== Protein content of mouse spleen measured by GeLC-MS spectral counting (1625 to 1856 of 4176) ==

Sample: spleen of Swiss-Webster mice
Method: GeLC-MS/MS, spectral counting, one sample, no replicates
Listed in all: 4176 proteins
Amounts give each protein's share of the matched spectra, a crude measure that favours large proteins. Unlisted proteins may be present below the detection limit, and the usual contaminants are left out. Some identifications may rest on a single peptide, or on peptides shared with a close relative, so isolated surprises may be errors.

Pafah1b2 Platelet-activating factor acetylhydrolase IB subunit alpha2 [Q61206]	0.015%
Rabgap1 Rab GTPase-activating protein 1 [A2AWA9]	0.015%
Cstf3 Cleavage stimulation factor subunit 3 [Q99LI7]	0.015%
Tsfm Elongation factor Ts, mitochondrial [Q9CZR8]	0.015%
Pde2a cGMP-dependent 3',5'-cyclic phosphodiesterase [Q922S4]	0.015%
Slfn5 Schlafen family member 5 [Q8CBA2]	0.015%
Timm44 Mitochondrial import inner membrane translocase subunit TIM44 [O35857]	0.015%
Eef1e1 Eukaryotic translation elongation factor 1 epsilon-1 [Q9D1M4]	0.015%
Drg2 Developmentally-regulated GTP-binding protein 2 [Q9QXB9]	0.015%
Lyst Lysosomal-trafficking regulator [P97412]	0.015%
Pigs GPI-anchor transamidase component PIGS [Q6PD26]	0.015%
Srprb Signal recognition particle receptor subunit beta [P47758]	0.015%
1810034K20Rik Magnesium-dependent phosphatase 1 [IPI00112138]	0.015%
Atp13a1 Endoplasmic reticulum transmembrane helix translocase [Q9EPE9]	0.015%
Hs1bp3 HCLS1-binding protein 3 [Q3TC93]	0.015%
Rpl14 Large ribosomal subunit protein eL14 [Q9CR57]	0.015%
Ssr4 Translocon-associated protein subunit delta [Q62186]	0.015%
Bat2d BAT2 domain containing 1 [IPI00330171]	0.015%
Rps14 Small ribosomal subunit protein uS11 [P62264]	0.015%
Unc13d Protein unc-13 homolog D [B2RUP2]	0.015%
Guk1 Guanylate kinase [Q64520]	0.015%
Tsta3 GDP-L-fucose synthetase [IPI00133690]	0.015%
Gstp1 Glutathione S-transferase P 1 [P19157]	0.015%
F2 Prothrombin [P19221]	0.015%
Mat2b Methionine adenosyltransferase 2 subunit beta [Q99LB6]	0.015%
Klraq1 KLRAQ motif-containing protein 1 [IPI00308333]	0.015%
Serpina3c Serine protease inhibitor A3C [P29621]	0.015%
Bid BH3-interacting domain death agonist [P70444]	0.015%
Nolc1 Nucleolar and coiled-body phosphoprotein 1 [E9Q5C9]	0.015%
Reep5 Receptor expression-enhancing protein 5 [Q60870]	0.015%
Cops8 COP9 signalosome complex subunit 8 [Q8VBV7]	0.015%
Abcf3 ATP-binding cassette sub-family F member 3 [Q8K268]	0.015%
Itih2 Inter-alpha-trypsin inhibitor heavy chain H2 [Q61703]	0.015%
Rpa2 Replication protein A 32 kDa subunit [Q62193]	0.015%
Tmed9 Transmembrane emp24 domain-containing protein 9 [Q99KF1]	0.015%
Engase Cytosolic endo-beta-N-acetylglucosaminidase [Q8BX80]	0.015%
Ctbp1 C-terminal-binding protein 1 [O88712]	0.014%
Nudt16 U8 snoRNA-decapping enzyme [Q6P3D0]	0.014%
Psmf1 Proteasome inhibitor PI31 subunit [Q8BHL8]	0.014%
S100a8 Protein S100-A8 [P27005]	0.014%
Tmod3 Tropomodulin-3 [Q9JHJ0]	0.014%
Rfc4 Replication factor C subunit 4 [Q99J62]	0.014%
Cd97 Cd97 protein [IPI00123957]	0.014%
Stat5b Signal transducer and activator of transcription 5B [P42232]	0.014%
Csnk1a1 Casein kinase I isoform alpha [Q8BK63]	0.014%
Ptk7 Inactive tyrosine-protein kinase 7 [Q8BKG3]	0.014%
Ncrna00117 UPF0566 protein [IPI00110705]	0.014%
Fn3krp Ketosamine-3-kinase [Q8K274]	0.014%
Gbp2 Guanylate-binding protein 2 [Q9Z0E6]	0.014%
Nek9 Serine/threonine-protein kinase Nek9 [Q8K1R7]	0.014%
Tm9sf2 Transmembrane 9 superfamily member 2 [P58021]	0.014%
Npm3 Nucleoplasmin-3 [Q9CPP0]	0.014%
Lrmp Lymphoid-restricted membrane protein [IPI00119150]	0.014%
Acap2 Arf-GAP with coiled-coil, ANK repeat and PH domain-containing protein 2 [Q6ZQK5]	0.014%
Zc3hav1 Zinc finger CCCH-type antiviral protein 1 [Q3UPF5]	0.014%
H2-L H-2 class I histocompatibility antigen, L-D alpha chain [P01897]	0.014%
Ogfr Opioid growth factor receptor [Q99PG2]	0.014%
Ranbp10 Ran-binding protein 10 [Q6VN19]	0.014%
Hook3 Protein Hook homolog 3 [Q8BUK6]	0.014%
Akap8 A-kinase anchor protein 8 [Q9DBR0]	0.014%
Sf3a3 Splicing factor 3A subunit 3 [Q9D554]	0.014%
Emd Emerin [O08579]	0.014%
Plcl2 Inactive phospholipase C-like protein 2 [Q8K394]	0.014%
Gypa Glycophorin-A [P14220]	0.014%
Dnajc10 DnaJ homolog subfamily C member 10 [Q9DC23]	0.014%
Cep250 Centrosome-associated protein CEP250 [Q60952]	0.014%
Atrx Transcriptional regulator ATRX [Q61687]	0.014%
Pdcd4 Programmed cell death protein 4 [Q61823]	0.014%
Commd9 COMM domain-containing protein 9 [Q8K2Q0]	0.014%
Zc3h4 Zinc finger CCCH domain-containing protein 4 [Q6ZPZ3]	0.014%
Tpp1 Tripeptidyl-peptidase 1 [O89023]	0.014%
Nek7 Serine/threonine-protein kinase Nek7 [Q9ES74]	0.014%
RP23-395H4.4 Elastase-2A [IPI00117315]	0.014%
Ncf2 Neutrophil cytosol factor 2 [O70145]	0.014%
Vps39 Vam6/Vps39-like protein [Q8R5L3]	0.014%
Def6 Differentially expressed in FDCP 6 [Q8C2K1]	0.014%
Sirpa Tyrosine-protein phosphatase non-receptor type substrate 1 [P97797]	0.014%
Asah1 Acid ceramidase [Q9WV54]	0.014%
Dck Deoxycytidine kinase [P43346]	0.014%
Luc7l2 Putative RNA-binding protein Luc7-like 2 [Q7TNC4]	0.014%
Eif2ak1 Eukaryotic translation initiation factor 2-alpha kinase 1 [Q9Z2R9]	0.014%
Gm1966 hypothetical protein LOC434223 isoform 1 [IPI00458896]	0.014%
LOC100044207 Caspase-1 [IPI00125676]	0.014%
Hck Tyrosine-protein kinase HCK [P08103]	0.014%
Ints7 Integrator complex subunit 7 [Q7TQK1]	0.014%
Mmrn1 Multimerin-1 [B2RPV6]	0.014%
Cdc5l Cell division cycle 5-like protein [Q6A068]	0.014%
Arpc5l Actin-related protein 2/3 complex subunit 5-like protein [Q9D898]	0.014%
Heatr5a HEAT repeat-containing protein 5A [Q5PRF0]	0.014%
Sgta Small glutamine-rich tetratricopeptide repeat-containing protein alpha [Q8BJU0]	0.014%
Hras1 [IPI00121071]	0.014%
Plcb3 1-phosphatidylinositol 4,5-bisphosphate phosphodiesterase beta-3 [P51432]	0.014%
Mia3 Transport and Golgi organization protein 1 homolog [Q8BI84]	0.014%
Gm10191 60S ribosomal protein L31 [IPI00123007]	0.014%
Sec13 Protein SEC13 homolog [Q9D1M0]	0.014%
Ppp5c Serine/threonine-protein phosphatase 5 [Q60676]	0.014%
Rhoa Transforming protein RhoA [Q9QUI0]	0.014%
Rab5a Ras-related protein Rab-5A [Q9CQD1]	0.014%
Mtap S-methyl-5'-thioadenosine phosphorylase [Q9CQ65]	0.014%
Pdcd10 Programmed cell death protein 10 [Q8VE70]	0.014%
Uap1l1 UDP-N-acetylhexosamine pyrophosphorylase-like protein 1 [Q3TW96]	0.014%
Btf3l4 Transcription factor BTF3 homolog 4 [Q9CQH7]	0.014%
Rpl30 Large ribosomal subunit protein eL30 [P62889]	0.014%
Ivd Isovaleryl-CoA dehydrogenase, mitochondrial [Q9JHI5]	0.014%
Txnrd1 Thioredoxin reductase 1, cytoplasmic [Q9JMH6]	0.014%
Mlec Malectin [Q6ZQI3]	0.014%
Rbm3 RNA-binding protein 3 [O89086]	0.014%
Acot1 Acyl-coenzyme A thioesterase 1 [O55137]	0.014%
Man2c1 Alpha-mannosidase 2C1 [Q91W89]	0.014%
Arpc5 Actin-related protein 2/3 complex subunit 5 [Q9CPW4]	0.014%
Sdpr Serum deprivation-response protein [IPI00135660]	0.014%
Rplp1 Large ribosomal subunit protein P1 [P47955]	0.014%
Iah1 Isoamyl acetate-hydrolyzing esterase 1 homolog [Q9DB29]	0.014%
Vapb Vesicle-associated membrane protein-associated protein B [Q9QY76]	0.014%
Coasy Bifunctional coenzyme A synthase [Q9DBL7]	0.014%
D6Wsu116e Protein FAM21 [IPI00468516]	0.014%
Rps20 Small ribosomal subunit protein uS10 [P60867]	0.014%
Ube4a Ubiquitin conjugation factor E4 A [E9Q735]	0.014%
Lman1 Protein ERGIC-53 [Q9D0F3]	0.014%
Isoc2a Isochorismatase domain-containing protein 2A [P85094]	0.014%
Mtch2 Mitochondrial carrier homolog 2 [Q791V5]	0.014%
Arf5 ADP-ribosylation factor 5 [P84084]	0.014%
Ppa2 Inorganic pyrophosphatase 2, mitochondrial [Q91VM9]	0.014%
Mccc1 Methylcrotonoyl-CoA carboxylase subunit alpha, mitochondrial [Q99MR8]	0.014%
Osbpl8 Oxysterol-binding protein-related protein 8 [B9EJ86]	0.014%
Rap1gds1 Rap1 GTPase-GDP dissociation stimulator 1 [E9Q912]	0.014%
Vps26b Vacuolar protein sorting-associated protein 26B [Q8C0E2]	0.014%
Psmd8 26S proteasome non-ATPase regulatory subunit 8 [Q9CX56]	0.014%
Mrps23 Small ribosomal subunit protein mS23 [Q8VE22]	0.014%
Kpna4 Importin subunit alpha-3 [O35343]	0.014%
Eif1a Eukaryotic translation initiation factor 1A [Q60872]	0.014%
Ppp2r2a Serine/threonine-protein phosphatase 2A 55 kDa regulatory subunit B alpha isoform [Q6P1F6]	0.014%
Naglu Alpha-N-acetylglucosaminidase [IPI00314726]	0.013%
Sar1b Small COPII coat GTPase SAR1B [Q9CQC9]	0.013%
Slc1a5 Neutral amino acid transporter B(0) [P51912]	0.013%
Lrpap1 Alpha-2-macroglobulin receptor-associated protein [P55302]	0.013%
Pon2 Serum paraoxonase/arylesterase 2 [Q62086]	0.013%
Gm6158 similar to hCG1782167 [IPI00461674]	0.013%
Eif4a2 Eukaryotic initiation factor 4A-II [P10630]	0.013%
Cbx3 Chromobox protein homolog 3 [P23198]	0.013%
Cd47 Leukocyte surface antigen CD47 [Q61735]	0.013%
Sbds Ribosome maturation protein SBDS [P70122]	0.013%
Fus RNA-binding protein FUS [P56959]	0.013%
Prkab1 5'-AMP-activated protein kinase subunit beta-1 [Q9R078]	0.013%
Lmcd1 LIM and cysteine-rich domains protein 1 [Q8VEE1]	0.013%
Rhot2 Mitochondrial Rho GTPase 2 [Q8JZN7]	0.013%
Pcmt1 Protein-L-isoaspartate(D-aspartate) O-methyltransferase [P23506]	0.013%
Snrpb Small nuclear ribonucleoprotein-associated protein B [P27048]	0.013%
Gbe1 1,4-alpha-glucan-branching enzyme [Q9D6Y9]	0.013%
Adpgk ADP-dependent glucokinase [Q8VDL4]	0.013%
Gripap1 GRIP1-associated protein 1 [Q8VD04]	0.013%
Cpne1 Copine-1 [Q8C166]	0.013%
Rcn3 Reticulocalbin-3 [Q8BH97]	0.013%
Tsg101 Tumor susceptibility gene 101 protein [Q61187]	0.013%
Ndufs8 NADH dehydrogenase [ubiquinone] iron-sulfur protein 8, mitochondrial [Q8K3J1]	0.013%
Ubac1 Ubiquitin-associated domain-containing protein 1 [Q8VDI7]	0.013%
Tbca Tubulin-specific chaperone A [P48428]	0.013%
Ly9 T-lymphocyte surface antigen Ly-9 [Q01965]	0.013%
Carm1 Histone-arginine methyltransferase CARM1 [Q9WVG6]	0.013%
Mtmr3 Phosphatidylinositol-3,5-bisphosphate 3-phosphatase MTMR3 [Q8K296]	0.013%
Cd82 CD82 antigen [P40237]	0.013%
Prdx4 Peroxiredoxin-4 [O08807]	0.013%
Map2k4 Dual specificity mitogen-activated protein kinase kinase 4 [P47809]	0.013%
Bzw2 Basic leucine zipper and W2 domain-containing protein 2 [IPI00387337]	0.013%
Mri1 Methylthioribose-1-phosphate isomerase [Q9CQT1]	0.013%
Rbm14 RNA-binding protein 14 [Q8C2Q3]	0.013%
Prim1 DNA primase small subunit [P20664]	0.013%
S100a9 Protein S100-A9 [P31725]	0.013%
IPI00134378 25 kDa protein	0.013%
Ppm1a Protein phosphatase 1A [P49443]	0.013%
C2 Complement C2 [P21180]	0.013%
Sbf1 Myotubularin-related protein 5 [Q6ZPE2]	0.013%
1300017J02Rik Putative uncharacterized protein [IPI00471080]	0.013%
Gtf2i General transcription factor II-I [Q9ESZ8]	0.013%
Ubqln1 Ubiquilin-1 [Q8R317]	0.013%
Nisch Nischarin [Q80TM9]	0.013%
Faf2 FAS-associated factor 2 [Q3TDN2]	0.013%
Hdhd2 Haloacid dehalogenase-like hydrolase domain-containing protein 2 [Q3UGR5]	0.013%
Yes1 Tyrosine-protein kinase Yes [Q04736]	0.013%
Txnrd2 Thioredoxin reductase 2, mitochondrial [Q9JLT4]	0.013%
Lamp1 Lysosome-associated membrane glycoprotein 1 [P11438]	0.013%
Eif4h Eukaryotic translation initiation factor 4H [Q9WUK2]	0.013%
Clasp1 CLIP-associating protein 1 [Q80TV8]	0.013%
B230339M05Rik Novel protein [IPI00663802]	0.013%
H2afx Histone H2A.x [IPI00230264]	0.013%
Nat13 N-acetyltransferase NAT13 [IPI00400163]	0.013%
Atad3a ATPase family AAA domain-containing protein 3A [Q925I1]	0.013%
Akap13 A-kinase anchor protein 13 [E9Q394]	0.013%
Timm50 Mitochondrial import inner membrane translocase subunit TIM50 [Q9D880]	0.013%
Gcat 2-amino-3-ketobutyrate coenzyme A ligase, mitochondrial [O88986]	0.013%
Nit1 Deaminated glutathione amidase [Q8VDK1]	0.013%
Gm15501 40S ribosomal protein S8 [IPI00466820]	0.013%
Hnrpdl Heterogeneous nuclear ribonucleoprotein D-like [IPI00129417]	0.013%
Gna13 Guanine nucleotide-binding protein subunit alpha-13 [P27601]	0.013%
Fam98b Protein FAM98B [Q80VD1]	0.013%
Timm23 Mitochondrial import inner membrane translocase subunit Tim23 [Q9WTQ8]	0.013%
Atp1b3 Sodium/potassium-transporting ATPase subunit beta-3 [P97370]	0.013%
Klc1 Kinesin light chain 1 [O88447]	0.013%
Tubgcp2 Gamma-tubulin complex component 2 [Q921G8]	0.013%
Tomm40 Mitochondrial import receptor subunit TOM40 homolog [Q9QYA2]	0.013%
Oxsr1 Serine/threonine-protein kinase OSR1 [Q6P9R2]	0.013%
Pef1 Peflin [Q8BFY6]	0.013%
Tsc2 Tuberin [Q61037]	0.013%
Gpsn2 Synaptic glycoprotein SC2 [IPI00262743]	0.013%
Gapdhs Glyceraldehyde-3-phosphate dehydrogenase, testis-specific [Q64467]	0.013%
LOC100039215 Translin-associated protein X [IPI00137296]	0.013%
Atf7ip Activating transcription factor 7-interacting protein 1 [Q7TT18]	0.013%
Prkd2 Serine/threonine-protein kinase D2 [Q8BZ03]	0.013%
Dennd4a hypothetical protein LOC102442 [IPI00114227]	0.013%
Cpt1a Carnitine O-palmitoyltransferase 1, liver isoform [P97742]	0.013%
Wdr42a WD repeat-containing protein 42A [IPI00229856]	0.013%
Adrm1 Proteasomal ubiquitin receptor ADRM1 [Q9JKV1]	0.013%
Bckdha 2-oxoisovalerate dehydrogenase subunit alpha, mitochondrial [P50136]	0.013%
Rbm8a RNA-binding protein 8A [Q9CWZ3]	0.013%
Cog2 Conserved oligomeric Golgi complex subunit 2 [Q921L5]	0.013%
Ldhb L-lactate dehydrogenase B chain [P16125]	0.013%
Mapk9 Mitogen-activated protein kinase 9 [Q9WTU6]	0.013%
Myl12b Myosin regulatory light chain 12B [Q3THE2]	0.013%
Rab3b Ras-related protein Rab-3B [Q9CZT8]	0.013%
Ak3 GTP:AMP phosphotransferase AK3, mitochondrial [Q9WTP7]	0.013%
Tsr1 Pre-rRNA-processing protein TSR1 homolog [Q5SWD9]	0.013%
2610029G23Rik UPF0368 protein Cxorf26 homolog [IPI00132352]	0.013%
Agl amylo-1,6-glucosidase, 4-alpha-glucanotransferase [IPI00662244]	0.013%
Hspg2 Basement membrane-specific heparan sulfate proteoglycan core protein [Q05793]	0.013%
Ggt5 Glutathione hydrolase 5 proenzyme [Q9Z2A9]	0.013%
Ddt D-dopachrome decarboxylase [O35215]	0.013%
Isg20 Interferon-stimulated gene 20 kDa protein [Q9JL16]	0.013%
Zcchc6 Zinc finger CCHC domain-containing protein 6 [IPI00262966]	0.013%
Gm12250 Interferon-gamma-inducible GTPase 10 [Q0GUM3]	0.013%
Bphl Serine hydrolase BPHL [Q8R164]	0.013%
Sms Spermine synthase [P97355]	0.012%
Arvcf Splicing regulator ARVCF [P98203]	0.012%